H2AZ1 – Histone H2A in Felis catus [A0A2I2U2D3]

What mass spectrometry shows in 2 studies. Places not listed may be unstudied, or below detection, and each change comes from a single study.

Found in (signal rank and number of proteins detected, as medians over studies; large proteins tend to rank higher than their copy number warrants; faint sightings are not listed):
- connective tissue [no. 90 of 1800 (1 study)]
- skeletal muscle [no. 360 of 2100 (1 study)]
- blood serum [no. 500 of 1600 (1 study)]